## Zymomonas mobilis ZMO1753 (ferredoxin--NADP(+) reductase)

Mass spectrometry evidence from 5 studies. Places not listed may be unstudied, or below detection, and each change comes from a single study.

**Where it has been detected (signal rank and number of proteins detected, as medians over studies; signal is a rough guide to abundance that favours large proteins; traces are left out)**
cultured cells: no. 680 of 1500 (5 studies, 350 to 960)

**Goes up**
oxygen exposure for 5 min vs anaerobic time zero [Zymomonas mobilis ZM4 cultures in minimal glucose medium]: 1.7x (n=3)
oxygen exposure for 15 min vs anaerobic time zero [Zymomonas mobilis ZM4 cultures in minimal glucose medium]: 5.5x (n=3)
oxygen exposure for 30 min vs anaerobic time zero [Zymomonas mobilis ZM4 cultures in minimal glucose medium]: 10x (n=3)
oxygen exposure for 60 min vs anaerobic time zero [Zymomonas mobilis ZM4 cultures in minimal glucose medium]: 14x (n=3)
oxygen exposure for 120 min vs anaerobic time zero [Zymomonas mobilis ZM4 cultures in minimal glucose medium]: 17x (n=3)
aerobic vs anaerobic growth, rich medium, growth phase [Zymomonas mobilis ZM4 cells grown in rich medium with glucose]: 29x (n=3)
aerobic vs anaerobic growth, rich medium, stationary phase [Zymomonas mobilis ZM4 cells grown in rich medium with glucose]: 23x (n=3)
6 h vs first sample during ammonium-limited shift to N2 fixation [anaerobic minimal-medium cultures of Zymomonas mobilis ZM4 grown on glucose]: 1.9x (n=3)
50% hydrolysate vs minimal medium [Zymomonas mobilis ZM4 cultures grown anaerobically]: 1.6x (n=3)
100% hydrolysate vs minimal medium [Zymomonas mobilis ZM4 cultures grown anaerobically]: 3.2x (n=3)

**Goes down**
ammonium-limited shift to N2 fixation (2 h) vs ammonium-replete control at 2 h [anaerobic minimal-medium cultures of Zymomonas mobilis ZM4 grown on glucose]: 1.8x (n=2)
0.15 M isobutanol vs untreated minimal medium [Zymomonas mobilis ZM4 cultures grown anaerobically]: 1.7x (n=4)